## Protein abundance in mature fruit of red-fleshed 'Bay13645' and white-fleshed 'Royal Gala' apple (Malus domestica) (1 to 267 of 5880)

Mature fruits (BBCH 81–85) were harvested from trees of two apple cultivars grown side by side: the red-fleshed 'Bay13645' and the white-fleshed 'Royal Gala'. Red flesh in apple comes from anthocyanin pigments, whose biosynthetic genes are switched on by an overactive MYB10 transcription factor. Fruits were separated into flesh and skin before protein extraction, and the proteins were quantified with isobaric TMT labels.

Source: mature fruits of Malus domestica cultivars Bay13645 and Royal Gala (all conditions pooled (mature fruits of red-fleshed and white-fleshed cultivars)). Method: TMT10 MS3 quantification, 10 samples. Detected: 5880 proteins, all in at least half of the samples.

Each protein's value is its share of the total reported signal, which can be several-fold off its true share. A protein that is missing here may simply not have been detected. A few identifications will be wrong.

DVH24_029342 Malic enzyme; 1.1%
DVH24_041002 Glyceraldehyde-3-phosphate dehydrogenase; 0.93%
DVH24_007491 ATP synthase subunit beta; 0.72%
Hsp2 High molecular weight heat shock protein; 0.63%
DVH24_021907 Phosphoglycerate kinase; 0.54%
DVH24_018017 Malic enzyme; 0.53%
DVH24_007552 Bet v I/Major latex protein domain-containing protein; 0.5%
atp1 ATP synthase subunit alpha; 0.49%
DVH24_041871 Histidine kinase/HSP90-like ATPase domain-containing protein; 0.49%
DHN9 Dehydrin 9; 0.46%
DVH24_035443 UTP--glucose-1-phosphate uridylyltransferase; 0.46%
DVH24_035008 phosphopyruvate hydratase; 0.44%
A3DSX0 Malate dehydrogenase; 0.44%
DVH24_000545 Plasma membrane ATPase; 0.44%
DVH24_035080 5-methyltetrahydropteroyltriglutamate--homocysteine S-methyltransferase; 0.43%
DVH24_023447 Glutamate decarboxylase; 0.43%
MdPPO2 Tyrosinase; 0.42%
DVH24_021855 Tr-type G domain-containing protein; 0.4%
A0A0B5W3U1 Pectinesterase; 0.37%
DVH24_021903 Phosphoglycerate kinase; 0.36%
DVH24_040323 phosphoglucomutase (alpha-D-glucose-1,6-bisphosphate-dependent); 0.35%
DVH24_033773 Glyceraldehyde-3-phosphate dehydrogenase; 0.34%
DVH24_036275 Ubiquitin-like domain-containing protein; 0.33%
DVH24_027550 RNA helicase; 0.33%
DVH24_009636 Catalase; 0.32%
DVH24_031105 phosphoenolpyruvate carboxylase; 0.32%
DVH24_000798 Adenosylhomocysteinase; 0.32%
DVH24_024352 Clathrin heavy chain; 0.32%
DVH24_028363 14-3-3 domain-containing protein; 0.31%
DVH24_034995 Fructose-bisphosphate aldolase; 0.31%
LOX1a Lipoxygenase; 0.3%
DVH24_032003 Alpha-1,4 glucan phosphorylase; 0.3%
DVH24_036403 phosphoglycerate mutase (2,3-diphosphoglycerate-independent); 0.28%
DVH24_031787 Formate dehydrogenase, mitochondrial; 0.28%
DVH24_004664 Cell division cycle protein 48 homolog; 0.28%
eF-1alpha Elongation factor 1-alpha; 0.27%
DVH24_030802 Isocitrate dehydrogenase; 0.27%
DVH24_037003 Peptidase M16 N-terminal domain-containing protein; 0.27%
THI1 Thiamine thiazole synthase, chloroplastic; 0.27%
DVH24_032977 UspA domain-containing protein; 0.26%
DVH24_040031 Uncharacterized protein; 0.26%
DVH24_021704 D-3-phosphoglycerate dehydrogenase; 0.25%
DVH24_016153 ADP/ATP translocase; 0.25%
DVH24_035389 Glutamine synthetase; 0.25%
DVH24_000694 acetyl-CoA C-acyltransferase; 0.25%
DVH24_023136 2-oxoglutarate dehydrogenase, mitochondrial; 0.25%
DVH24_034431 Tubulin alpha chain; 0.24%
DVH24_041286 ATP citrate synthase; 0.24%
DVH24_004801 Pyruvate kinase; 0.23%
DVH24_026005 transketolase; 0.23%
DVH24_000604 V-type proton ATPase catalytic subunit A; 0.23%
DVH24_032329 Aconitate hydratase; 0.23%
DVH24_012153 DUF642 domain-containing protein; 0.23%
DVH24_010460 Uncharacterized protein; 0.22%
DVH24_016281 Glucosylceramidase; 0.22%
DVH24_016313 Autophagy protein 5; 0.22%
DVH24_040175 Pyruvate kinase; 0.22%
DVH24_033115 Elongation factor 1-gamma; 0.22%
DVH24_010567 Succinate--CoA ligase; 0.21%
DVH24_007135 Uncharacterized protein; 0.21%
DVH24_020107 Histidine kinase/HSP90-like ATPase domain-containing protein; 0.21%
MALD1 Major allergen Mal d 1; 0.21%
DVH24_007479 Fructose-bisphosphate aldolase; 0.2%
DVH24_042792 Protein disulfide-isomerase; 0.2%
DVH24_041244 Dihydrolipoyl dehydrogenase; 0.2%
CAS1 L-3-cyanoalanine synthase 1, mitochondrial; 0.19%
DVH24_031292 Phospholipase D; 0.19%
C0LQ98 monodehydroascorbate reductase (NADH); 0.19%
DVH24_012672 Aminopeptidase; 0.19%
AMY10 alpha-amylase; 0.18%
DVH24_017610 Cytosol aminopeptidase domain-containing protein; 0.18%
DVH24_028903 Methylenetetrahydrofolate reductase; 0.17%
DVH24_021061 GTP-binding nuclear protein; 0.17%
DVH24_014510 oligopeptidase A; 0.17%
rbcL Ribulose bisphosphate carboxylase large chain; 0.17%
DVH24_007245 UDP-glucose 6-dehydrogenase; 0.17%
DVH24_005006 HP domain-containing protein; 0.17%
DVH24_015262 Shikimate dehydrogenase; 0.17%
DVH24_032503 ABC1 atypical kinase-like domain-containing protein; 0.16%
DVH24_036211 pyruvate decarboxylase; 0.16%
AAT1RGA Alcohol acyl transferase 1 allele RGa; 0.16%
DVH24_038336 Trans-cinnamate 4-monooxygenase; 0.16%
DVH24_019103 phosphopyruvate hydratase; 0.16%
SS Sucrose synthase; 0.16%
GBSSIa Starch synthase, chloroplastic/amyloplastic; 0.15%
DVH24_031094 Acetohydroxy-acid reductoisomerase; 0.15%
DVH24_000047 Pectin acetylesterase; 0.15%
LOX5a Lipoxygenase; 0.15%
UGT88F1/UGT88F5 Phloretin 2'-O-glucosyltransferase; 0.15%
DVH24_041192 Uncharacterized protein; 0.15%
DVH24_000175 Ig-like domain-containing protein; 0.15%
DVH24_026194 Mitochondrial outer membrane protein porin 2-like; 0.15%
DVH24_024149 Triosephosphate isomerase, cytosolic; 0.15%
DVH24_039502 Actin; 0.15%
DVH24_041337 Bet v I/Major latex protein domain-containing protein; 0.15%
DVH24_008966 UDP-arabinopyranose mutase; 0.15%
DVH24_028996 NADP-dependent glyceraldehyde-3-phosphate dehydrogenase; 0.15%
DVH24_015930 Translation elongation factor EF1B beta/delta subunit guanine nucleotide exchange domain-containing protein; 0.14%
DVH24_016430 3-oxoacyl-[acyl-carrier-protein] reductase; 0.14%
DVH24_037494 Glyceraldehyde-3-phosphate dehydrogenase; 0.14%
DVH24_022501 Histidine kinase/HSP90-like ATPase domain-containing protein; 0.14%
DVH24_001213 Acyl-coenzyme A oxidase; 0.14%
DVH24_020867 Aspartate aminotransferase; 0.14%
DVH24_000882 NADP-dependent oxidoreductase domain-containing protein; 0.14%
DVH24_011734 Aminomethyltransferase; 0.14%
DVH24_036072 acetyl-CoA carboxytransferase; 0.14%
DVH24_040877 alpha-glucan, water dikinase; 0.14%
DVH24_041861 Multifunctional fusion protein; 0.14%
DVH24_018835 Ribosomal protein L30 ferredoxin-like fold domain-containing protein; 0.14%
DVH24_038448 RanBD1 domain-containing protein; 0.14%
DVH24_010008 Vacuolar proton pump subunit B; 0.13%
DVH24_009255 RuBisCO large subunit-binding protein subunit beta, chloroplastic; 0.13%
DVH24_001691 Small ribosomal subunit protein eS1; 0.13%
DVH24_020625 adenine phosphoribosyltransferase; 0.13%
DVH24_042594 40S ribosomal protein S17; 0.13%
DVH24_020429 Aspartate aminotransferase; 0.13%
DVH24_028973 Cytosol aminopeptidase domain-containing protein; 0.13%
DVH24_009934 Triosephosphate isomerase; 0.13%
Q9ZPB7 Aldehyde dehydrogenase family 7 member A1; 0.13%
DVH24_025193 peptidylprolyl isomerase; 0.13%
DVH24_024769 tripeptidyl-peptidase II; 0.13%
DVH24_037004 40S ribosomal protein S19; 0.13%
DVH24_022333 Large ribosomal subunit protein uL6 alpha-beta domain-containing protein; 0.13%
DVH24_000305 Complex III subunit II; 0.13%
DVH24_028944 Uncharacterized protein; 0.13%
DVH24_022010 DNA replication licensing factor MCM6; 0.13%
DVH24_000941 Glycosyltransferase; 0.13%
DVH24_033020 Alpha-1,4 glucan phosphorylase; 0.13%
DVH24_031372 Heat shock 70 kDa protein, mitochondrial; 0.13%
DVH24_041130 Diadenosine tetraphosphate synthetase; 0.13%
DVH24_013058 Uncharacterized protein; 0.13%
DVH24_021602 Peptidase M16C associated domain-containing protein; 0.13%
DVH24_038245 Histidine kinase/HSP90-like ATPase domain-containing protein; 0.13%
DVH24_041336 Bet v I/Major latex protein domain-containing protein; 0.13%
DVH24_034210 Cytochrome P450; 0.12%
DVH24_009117 Uncharacterized protein; 0.12%
NCS6 Cytoplasmic tRNA 2-thiolation protein 1; 0.12%
DVH24_039859 Clp R domain-containing protein; 0.12%
DVH24_035615 Phosphoribulokinase; 0.12%
DVH24_008208 NAB domain-containing protein; 0.12%
DVH24_007084 Pyruvate dehydrogenase E1 component subunit alpha; 0.12%
DVH24_001569 Large ribosomal subunit protein uL4 C-terminal domain-containing protein; 0.12%
DVH24_020504 KH type-2 domain-containing protein; 0.12%
DVH24_031070 26S proteasome non-ATPase regulatory subunit 2 homolog; 0.12%
DVH24_035334 Uridine 5-monophosphate synthase; 0.12%
DVH24_010952 Plant heme peroxidase family profile domain-containing protein; 0.12%
DVH24_041206 S-adenosylmethionine synthase; 0.12%
DVH24_000585 Terpene cyclase/mutase family member; 0.12%
DVH24_021412 AAA+ ATPase domain-containing protein; 0.12%
DVH24_041391 TCTP domain-containing protein; 0.12%
DVH24_012528 Uncharacterized protein; 0.12%
DVH24_006914 Protein disulfide-isomerase; 0.12%
DVH24_036709 superoxide dismutase; 0.12%
OMT6 O-methyltransferase 6; 0.12%
DVH24_027551 Acetyltransferase component of pyruvate dehydrogenase complex; 0.11%
TL1 Thaumatin-like protein 1a; 0.11%
DVH24_041688 KOW domain-containing protein; 0.11%
DVH24_037469 Phosphate transporter; 0.11%
DVH24_033999 ATP synthase 24 kDa subunit, mitochondrial; 0.11%
DVH24_019877 4-coumarate--CoA ligase; 0.11%
DVH24_029247 Uncharacterized protein; 0.11%
DVH24_038846 Protein disulfide-isomerase; 0.11%
Mal Mal d 1-like; 0.11%
DVH24_000704 Glutathione reductase; 0.11%
DVH24_029874 Succinate dehydrogenase [ubiquinone] flavoprotein subunit, mitochondrial; 0.11%
DVH24_037127 Uncharacterized protein; 0.11%
DVH24_032491 FAS1 domain-containing protein; 0.11%
DVH24_038772 L-ascorbate peroxidase; 0.11%
DVH24_011160 Large ribosomal subunit protein uL2 C-terminal domain-containing protein; 0.11%
DVH24_001377 STI1 domain-containing protein; 0.11%
DVH24_016920 Plastid lipid-associated protein/fibrillin conserved domain-containing protein; 0.11%
DVH24_022080 Lipoyl-binding domain-containing protein; 0.11%
DVH24_019917 Puromycin-sensitive aminopeptidase; 0.11%
DVH24_011419 14-3-3 domain-containing protein; 0.11%
DVH24_015159 AAA+ ATPase domain-containing protein; 0.11%
ACO1 1-aminocyclopropane-1-carboxylate oxidase 1; 0.11%
DVH24_035379 NADH dehydrogenase [ubiquinone] iron-sulfur protein 1, mitochondrial; 0.11%
DVH24_042338 Uncharacterized protein; 0.1%
DVH24_031782 Enoyl reductase (ER) domain-containing protein; 0.1%
PFK ATP-dependent 6-phosphofructokinase; 0.1%
DVH24_033928 Annexin; 0.1%
DVH24_029408 histone acetyltransferase; 0.1%
DVH24_034567 PCI domain-containing protein; 0.1%
DVH24_011207 Obg-like ATPase 1; 0.1%
DVH24_037362 Glucose-6-phosphate 1-dehydrogenase; 0.1%
DVH24_000718 60S ribosomal protein L13a; 0.1%
PFP-BETA Pyrophosphate--fructose 6-phosphate 1-phosphotransferase subunit beta; 0.1%
DVH24_000881 CBM20 domain-containing protein; 0.1%
DVH24_015118 protein disulfide-isomerase; 0.1%
DVH24_040860 Phosphatidylinositol 3-kinase; 0.1%
DVH24_001633 Plasma membrane ATPase; 0.1%
DVH24_010909 Glyceraldehyde-3-phosphate dehydrogenase; 0.1%
DVH24_023789 malate dehydrogenase; 0.1%
DVH24_031754 isocitrate dehydrogenase (NADP(+)); 0.099%
DVH24_012641 glycine dehydrogenase (aminomethyl-transferring); 0.099%
PFP-ALPHA Pyrophosphate--fructose 6-phosphate 1-phosphotransferase subunit alpha; 0.098%
DVH24_040869 ATP citrate synthase; 0.098%
DVH24_023715 ATP synthase subunit gamma; 0.098%
DVH24_011556 Tyrosinase copper-binding domain-containing protein; 0.097%
DVH24_009269 Uncharacterized protein; 0.096%
DVH24_012214 aspartate--tRNA ligase; 0.096%
DVH24_039898 Ribonuclease; 0.095%
DVH24_038901 RuBisCO large subunit-binding protein subunit alpha; 0.095%
DVH24_016722 Glucose-6-phosphate isomerase; 0.095%
TCP9 T-complex protein 1 subunit eta; 0.095%
DVH24_027790 Ribosomal protein L30 ferredoxin-like fold domain-containing protein; 0.095%
DVH24_005160 60S ribosomal protein L21; 0.094%
DVH24_013005 RING-type E3 ubiquitin transferase; 0.094%
S6PDH NADP-dependent D-sorbitol-6-phosphate dehydrogenase; 0.094%
DVH24_032656 3-hydroxyisobutyryl-CoA hydrolase; 0.094%
DVH24_017551 Guanosine nucleotide diphosphate dissociation inhibitor; 0.093%
DVH24_009111 Tr-type G domain-containing protein; 0.093%
NAD-ME1 Malic enzyme; 0.093%
DVH24_032232 NADH:ubiquinone reductase (non-electrogenic); 0.093%
LOX7c Lipoxygenase; 0.093%
DVH24_017613 Protein kinase domain-containing protein; 0.093%
DVH24_037017 Clp R domain-containing protein; 0.092%
DVH24_021775 Glutathione reductase; 0.092%
DVH24_026529 Dehydrin; 0.092%
DVH24_016178 Translation elongation factor EF1B beta/delta subunit guanine nucleotide exchange domain-containing protein; 0.092%
DVH24_010584 Ribophorin-2; 0.091%
DVH24_003882 Small ribosomal subunit protein uS5; 0.091%
NADP-ME3 Malic enzyme; 0.091%
DVH24_030450 dynamin GTPase; 0.09%
DVH24_007410 Alpha-glucosidase; 0.09%
DVH24_002500 Heat shock 70 kDa protein, mitochondrial; 0.09%
DVH24_036434 Uncharacterized protein; 0.089%
CAM Calmodulin; 0.089%
DVH24_022195 histidinol dehydrogenase; 0.088%
DVH24_042339 Adenylyl cyclase-associated protein; 0.088%
DVH24_019266 thioredoxin-dependent peroxiredoxin; 0.088%
DVH24_020857 ER membrane protein complex subunit 1; 0.087%
DVH24_041955 Uncharacterized protein; 0.087%
DVH24_003052 malate dehydrogenase; 0.087%
DVH24_028151 Uncharacterized protein; 0.086%
DVH24_002794 Elongation factor Tu; 0.086%
DVH24_037219 Formate dehydrogenase, mitochondrial; 0.086%
DVH24_008640 MI domain-containing protein; 0.086%
DVH24_029386 Profilin; 0.086%
DVH24_036240 Ubiquitin-activating enzyme E1 C-terminal domain-containing protein; 0.086%
DVH24_016787 14-3-3 domain-containing protein; 0.085%
DVH24_030859 CCT-theta; 0.085%
DVH24_040837 Aldehyde dehydrogenase domain-containing protein; 0.084%
DVH24_040215 Glutamine synthetase; 0.084%
DVH24_016887 Uncharacterized protein; 0.084%
DVH24_026133 Xyloglucan endotransglucosylase/hydrolase; 0.084%
DVH24_015505 Xylose isomerase; 0.084%
DVH24_022486 Late embryogenesis abundant protein LEA-2 subgroup domain-containing protein; 0.084%
DVH24_027886 4-hydroxyphenylpyruvate dioxygenase; 0.084%
DVH24_028418 phosphogluconate dehydrogenase (NADP(+)-dependent, decarboxylating); 0.083%
DVH24_028014 indole-3-glycerol-phosphate synthase; 0.083%
DVH24_007394 Phosphatase PP2A regulatory subunit A/Splicing factor 3B subunit 1-like HEAT repeat domain-containing protein; 0.083%
NAD-ME2 Malic enzyme; 0.083%
DVH24_000541 AAA+ ATPase domain-containing protein; 0.083%
DVH24_035633 EF-hand domain-containing protein; 0.082%
DVH24_019121 Fructose-bisphosphate aldolase; 0.082%
DVH24_029686 Aconitate hydratase; 0.082%
DVH24_018745 Biotin carboxylase; 0.082%
DVH24_022473 Pyruvate kinase; 0.082%
DVH24_031438 Ras-related protein Rab7; 0.082%
DVH24_000750 Elongation factor 1-alpha; 0.082%
DVH24_013272 WPP domain-containing protein; 0.081%
DVH24_006247 Diphosphomevalonate decarboxylase; 0.081%
DVH24_027749 Small ribosomal subunit protein uS2; 0.08%
DVH24_005852 4-coumarate--CoA ligase; 0.08%
DVH24_034757 S-methyl-5-thioribose kinase; 0.08%
DVH24_013627 factor independent urate hydroxylase; 0.08%

Central carbon metabolism dominates the top of the list: malic enzyme, glyceraldehyde-3-phosphate dehydrogenase, phosphoglycerate kinase, enolase and malate dehydrogenase sit alongside mitochondrial ATP synthase subunits. Polyphenol oxidase (MdPPO2), which drives browning of cut apple, and a Bet v I-type protein of the Mal d 1 allergen family are also prominent. Both cultivars are pooled here, and it is not stated which of the flesh and skin fractions is represented.